Title: NP_001376384.1 vesicle-associated membrane protein-associated protein A isoform 1, Gallus gallus

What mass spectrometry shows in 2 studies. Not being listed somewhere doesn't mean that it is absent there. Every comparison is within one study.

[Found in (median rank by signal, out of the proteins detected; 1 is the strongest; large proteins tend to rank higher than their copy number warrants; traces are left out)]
* DF-1 cells (Gallus gallus with Infectious bursal disease virus); #590 of 2900 (1 study)
* DF-1 cells; #630 of 2800 (1 study)
* upper beak epithelium; #840 of 1500 (1 study)
* egg tooth; #930 of 1400 (1 study)